## Mitochondrial proteome of human HAP1 cells lacking the complex I subunit NDUFB10 compared with wild type

Mitochondria were isolated from HAP1 cells in which NDUFB10 had been knocked out and from wild-type HAP1 cells, and their proteins were compared by label-free mass spectrometry. NDUFB10 is an accessory subunit of the membrane arm of complex I (NADH:ubiquinone oxidoreductase), the first enzyme of the respiratory chain. Complex I also associates with complexes III and IV in respiratory supercomplexes.

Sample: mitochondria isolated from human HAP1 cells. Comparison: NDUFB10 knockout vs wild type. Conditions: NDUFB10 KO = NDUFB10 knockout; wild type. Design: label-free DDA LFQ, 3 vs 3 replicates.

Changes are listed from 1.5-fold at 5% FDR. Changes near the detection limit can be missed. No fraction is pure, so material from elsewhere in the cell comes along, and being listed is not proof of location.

Of 2533 proteins tested, none was higher and 1 lower in “NDUFB10 KO” than in “wild type”.

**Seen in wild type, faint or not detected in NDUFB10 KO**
gene,description,replicates_detected
NDUFB10,NADH dehydrogenase [ubiquinone] 1 beta subcomplex subunit 10,3/3

NDUFB10 was measured in wild-type mitochondria but not detected in any knockout sample, which confirms loss of the protein.